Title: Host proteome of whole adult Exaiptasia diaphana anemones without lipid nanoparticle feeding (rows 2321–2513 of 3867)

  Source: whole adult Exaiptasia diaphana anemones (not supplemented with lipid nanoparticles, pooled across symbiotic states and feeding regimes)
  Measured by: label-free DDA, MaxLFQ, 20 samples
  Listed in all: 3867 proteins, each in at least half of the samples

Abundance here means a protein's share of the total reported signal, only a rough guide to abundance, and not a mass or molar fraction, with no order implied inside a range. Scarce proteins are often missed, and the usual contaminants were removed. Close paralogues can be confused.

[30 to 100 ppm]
  KXJ04790.1 (MAM and LDL-receptor class A domain-containing protein 1, partial)
  KXJ05071.1 (Major vault protein, partial)
  KXJ05268.1 (NAD(P)H-hydrate epimerase)
  KXJ05354.1 (Ubiquitin carboxyl-terminal hydrolase isozyme L5, partial)
  KXJ05363.1 (U2 small nuclear ribonucleoprotein A', partial)
  KXJ07549.1 (Dual specificity mitogen-activated protein kinase kinase 2)
  KXJ07713.1 (Interferon-induced guanylate-binding protein 1)
  KXJ07925.1 (Receptor-type tyrosine-protein phosphatase delta)
  KXJ08379.1 (Dynein intermediate chain 3, ciliary)
  KXJ08500.1 (Ubiquitin-like modifier-activating enzyme 5)
  KXJ08638.1 (Large proline-rich protein bag6)
  KXJ09351.1 (hypothetical protein AC249_AIPGENE18214)
  KXJ09604.1 (Cilia- and flagella-associated protein 45, partial)
  KXJ10241.1 (Hydantoin utilization protein A)
  KXJ10824.1 (Gamma-soluble NSF attachment protein)
  KXJ11154.1 (Titin)
  KXJ11182.1 (putative methyltransferase-like C25B8.10)
  KXJ11399.1 (Synapsin-3)
  KXJ11439.1 (Proliferating cell nuclear antigen)
  KXJ12001.1 (MAM and LDL-receptor class A domain-containing protein 1)
  KXJ12211.1 (Pyrroline-5-carboxylate reductase 1, mitochondrial)
  KXJ12297.1 (Neurotrypsin)
  KXJ12514.1 (F-box/LRR-repeat protein 20)
  KXJ12604.1 (Transmembrane 9 superfamily member 4)
  KXJ13087.1 (Ectonucleotide pyrophosphatase/phosphodiesterase family member 5)
  KXJ13621.1 (Dynein beta chain, ciliary)
  KXJ13838.1 (Torsin-1A-interacting protein 1)
  KXJ14141.1 (Bifunctional arginine demethylase and lysyl-hydroxylase JMJD6)
  KXJ14599.1 (Metacaspase-6)
  KXJ15468.1 (Lysine-specific histone demethylase 1A)
  KXJ15620.1 (FYVE, RhoGEF and PH domain-containing protein 6)
  KXJ15649.1 (Retrovirus-related Pol polyprotein from transposon 17.6)
  KXJ15713.1 (UPF0687 protein C20orf27-like)
  KXJ16099.1 (hypothetical protein AC249_AIPGENE6264)
  KXJ16427.1 (hypothetical protein AC249_AIPGENE28481)
  KXJ16444.1 (KDEL motif-containing protein 1)
  KXJ16508.1 (Serine/threonine-protein kinase 3)
  KXJ16617.1 (Syntaxin-6)
  KXJ16713.1 (Tyrosine-protein kinase SYK)
  KXJ16750.1 (Cytochrome P450 4c3)
  KXJ17183.1 (Cullin-associated NEDD8-dissociated protein 1)
  KXJ17335.1 (Protein LIGHT-DEPENDENT SHORT HYPOCOTYLS 5)
  KXJ17371.1 (Mannose-1-phosphate guanyltransferase alpha-A)
  KXJ17445.1 (hypothetical protein AC249_AIPGENE4771)
  KXJ17520.1 (Thioredoxin domain-containing protein 2)
  KXJ17539.1 (Neurolysin, mitochondrial)
  KXJ17697.1 (hypothetical protein AC249_AIPGENE26873)
  KXJ17746.1 (FERM domain-containing protein 8)
  KXJ17833.1 (Cleavage and polyadenylation specificity factor subunit 7)
  KXJ17878.1 (Protein OSCP1)
  KXJ18130.1 (COMM domain-containing protein 9)
  KXJ18473.1 (Guanine nucleotide-binding protein G(o) subunit alpha)
  KXJ19310.1 (Neprilysin)
  KXJ19602.1 (Tricarboxylate transport protein, mitochondrial)
  KXJ19666.1 (Transmembrane protease serine 9)
  KXJ19943.1 (hypothetical protein AC249_AIPGENE24848)
  KXJ20194.1 (hypothetical protein AC249_AIPGENE15954)
  KXJ21522.1 (Peptidyl-tRNA hydrolase 2, mitochondrial)
  KXJ21765.1 (Signal recognition particle receptor subunit beta)
  KXJ21854.1 (Mucin-4)
  KXJ21904.1 (hypothetical protein AC249_AIPGENE12151)
  KXJ21917.1 (Sterol 26-hydroxylase, mitochondrial)
  KXJ21973.1 (Hemicentin-1)
  KXJ21997.1 (hypothetical protein AC249_AIPGENE4317)
  KXJ22119.1 (Acetylcholinesterase)
  KXJ22648.1 (Proteasome subunit alpha type-1)
  KXJ22709.1 (Scavenger receptor cysteine-rich type 1 protein M130)
  KXJ22727.1 (ER membrane protein complex subunit 2)
  KXJ23199.1 (Steroid 17-alpha-hydroxylase/17,20 lyase)
  KXJ23214.1 (hypothetical protein AC249_AIPGENE3838)
  KXJ23870.1 (Biliverdin reductase A)
  KXJ23916.1 (hypothetical protein AC249_AIPGENE153)
  KXJ24374.1 (hypothetical protein AC249_AIPGENE22707)
  KXJ24651.1 (Retinoschisin)
  KXJ25143.1 (Arginine and glutamate-rich protein 1-A)
  KXJ25475.1 (putative all-trans-retinol 13,14-reductase)
  KXJ25481.1 (5'-3' exoribonuclease 2)
  KXJ25542.1 (Sulfotransferase 1C2)
  KXJ25721.1 (COMM domain-containing protein 1)
  KXJ25787.1 (putative E3 ubiquitin-protein ligase HERC3, partial)
  KXJ25793.1 (Heterogeneous nuclear ribonucleoprotein L)
  KXJ25796.1 (Calcineurin B-likeous protein 1)
  KXJ26000.1 (Dynein intermediate chain 2, ciliary)
  KXJ26201.1 (Centromere protein I)
  KXJ26435.1 (hypothetical protein AC249_AIPGENE11586)
  KXJ26565.1 (Gamma-glutamyl hydrolase)
  KXJ26843.1 (hypothetical protein AC249_AIPGENE26364)
  KXJ27016.1 (Sodium-coupled monocarboxylate transporter 1)
  KXJ27315.1 (Adenylosuccinate synthetase isozyme 1 A)
  KXJ27508.1 (hypothetical protein AC249_AIPGENE2695)
  KXJ27557.1 (Oxysterol-binding protein 1)
  KXJ27561.1 (Uncharacterized protein YbeQ)
  KXJ27794.1 (Serine/threonine-protein phosphatase PGAM5, mitochondrial)
  KXJ27907.1 (Eukaryotic translation initiation factor 3 subunit E)
  KXJ28249.1 (Peroxisomal trans-2-enoyl-CoA reductase)
  KXJ28282.1 (hypothetical protein AC249_AIPGENE5842)
  KXJ28516.1 (putative ammonium transporter 1)
  KXJ28597.1 (D-erythrulose reductase)
  KXJ28762.1 (Mucosa-associated lymphoid tissue lymphoma translocation protein 1)
  KXJ28826.1 (Glycosylated lysosomal membrane protein A)
  KXJ28951.1 (Transmembrane protein 214-A)
  KXJ29031.1 (Aflatoxin B1 aldehyde reductase member 2)
  KXJ29270.1 (Peptidyl-prolyl cis-trans isomerase FKBP14)
  KXJ29277.1 (hypothetical protein AC249_AIPGENE29095)
  KXJ29456.1 (Aminopeptidase N)
  KXJ29575.1 (Acyl-coenzyme A synthetase ACSM3, mitochondrial)
  KXJ29638.1 (hypothetical protein AC249_AIPGENE18556)
  KXJ29815.1 (Rho guanine nucleotide exchange factor 7)

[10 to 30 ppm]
  KXJ04211.1 (Signal transducing adapter molecule 1)
  KXJ04992.1 (hypothetical protein AC249_AIPGENE28627, partial)
  KXJ05913.1 (Coiled-coil domain-containing protein 22-like, partial)
  KXJ05933.1 (Arylsulfatase B, partial)
  KXJ06030.1 (hypothetical protein AC249_AIPGENE5360, partial)
  KXJ06749.1 (Endothelin-converting enzyme 1, partial)
  KXJ07093.1 (EGF-containing fibulin-like extracellular matrix protein 2)
  KXJ07481.1 (Ribose-phosphate pyrophosphokinase 1)
  KXJ07531.1 (Tubulin-folding cofactor B)
  KXJ07960.1 (2-amino-3-ketobutyrate coenzyme A ligase, mitochondrial, partial)
  KXJ08266.1 (UBX domain-containing protein 4)
  KXJ08372.1 (Ragulator complex protein LAMTOR2)
  KXJ09775.1 (Pumilio-like 2)
  KXJ10115.1 (Alpha-endosulfine)
  KXJ10251.1 (Mitochondrial fission 1 protein)
  KXJ10305.1 (Peroxisomal membrane protein 11B)
  KXJ10395.1 (Adenylate cyclase type 6)
  KXJ10461.1 (Cytochrome P450 3A2)
  KXJ11220.1 (Transmembrane protease serine 11D)
  KXJ11831.1 (Methionine-R-sulfoxide reductase B3)
  KXJ12176.1 (Bifunctional 3'-phosphoadenosine 5'-phosphosulfate synthase)
  KXJ12654.1 (Sperm-associated antigen 6)
  KXJ12709.1 (Alpha-aminoadipic semialdehyde synthase, mitochondrial)
  KXJ12952.1 (hypothetical protein AC249_AIPGENE22046)
  KXJ12977.1 (Tyrosinase)
  KXJ13076.1 (Epididymal secretory protein E1)
  KXJ13103.1 (Intersectin-1)
  KXJ13743.1 (hypothetical protein AC249_AIPGENE5343)
  KXJ14050.1 (Cytosolic phospholipase A2)
  KXJ14438.1 (Radial spoke head protein 4-like A)
  KXJ14460.1 (Striatin-3)
  KXJ14519.1 (hypothetical protein AC249_AIPGENE21599)
  KXJ14618.1 (Protocadherin Fat 4)
  KXJ14991.1 (putative agmatine deiminase)
  KXJ15090.1 (Cystathionine gamma-lyase)
  KXJ15283.1 (ORM1-like protein 3)
  KXJ15544.1 (Lipoma-preferred partner-like)
  KXJ15896.1 (Supervillin)
  KXJ16067.1 (NADH dehydrogenase [ubiquinone] 1 beta subcomplex subunit 7)
  KXJ16122.1 (Lysine-specific demethylase 8)
  KXJ16158.1 (Tudor domain-containing protein 1)
  KXJ16568.1 (Peptidyl-prolyl cis-trans isomerase FKBP14)
  KXJ16883.1 (Protein flightless-1-like)
  KXJ17018.1 (Phosphatidylinositol 4,5-bisphosphate 5-phosphatase A)
  KXJ17110.1 (Myoferlin)
  KXJ17313.1 (Sortilin-related receptor)
  KXJ17421.1 (NACHT and WD repeat domain-containing protein 2)
  KXJ17631.1 (Cytochrome b561 and DOMON domain-containing protein)
  KXJ17966.1 (hypothetical protein AC249_AIPGENE20048)
  KXJ18571.1 (Interferon-induced protein 44)
  KXJ18817.1 (hypothetical protein AC249_AIPGENE8000)
  KXJ18840.1 (Eukaryotic translation initiation factor 4E)
  KXJ18850.1 (Epsilon-sarcoglycan)
  KXJ19023.1 (Interferon-induced very large GTPase 1)
  KXJ19094.1 (Microtubule-associated proteins 1A/1B light chain 3C)
  KXJ19973.1 (Coiled-coil domain-containing protein 58)
  KXJ20137.1 (Deoxyribose-phosphate aldolase)
  KXJ20403.1 (Eukaryotic translation initiation factor 2A)
  KXJ21438.1 (Prenylcysteine oxidase)
  KXJ21888.1 (Dihydrolipoyllysine-residue acetyltransferase component 3 of pyruvate dehydrogenase complex, mitochondrial)
  KXJ21924.1 (E3 ubiquitin-protein ligase TRIM71)
  KXJ22218.1 (putative RNA-directed DNA polymerase from transposon X-element)
  KXJ22357.1 (Cilia- and flagella-associated protein 36)
  KXJ22367.1 (Ubiquitin-40S ribosomal protein S27a)
  KXJ22545.1 (PERQ amino acid-rich with GYF domain-containing protein 1)
  KXJ22656.1 (hypothetical protein AC249_AIPGENE26614)
  KXJ23241.1 (Tetraspanin-11)
  KXJ23343.1 (Tetratricopeptide repeat protein 28)
  KXJ23728.1 (Dystrophin)
  KXJ24192.1 (Dolichol-phosphate mannosyltransferase subunit 1)
  KXJ24197.1 (CKLF-like MARVEL transmembrane domain-containing protein 4)
  KXJ24360.1 (Toxin CfTX-2)
  KXJ25133.1 (Serine racemase)
  KXJ25349.1 (hypothetical protein AC249_AIPGENE10670)
  KXJ25893.1 (Protein mab-21-like)
  KXJ26221.1 (Apoptosis-inducing factor 2)
  KXJ26453.1 (Acyl-CoA synthetase family member 2, mitochondrial)
  KXJ27649.1 (hypothetical protein AC249_AIPGENE16906)
  KXJ27797.1 (Ester hydrolase C11orf54)
  KXJ27922.1 (mRNA export factor)
  KXJ28875.1 (28S ribosomal protein S36, mitochondrial)
  KXJ29132.1 (Polyamine oxidase)
  KXJ29177.1 (Heme-binding protein 2)
  KXJ29192.1 (ABC transporter B family member 1)
  KXJ29998.1 (MAP/microtubule affinity-regulating kinase 3)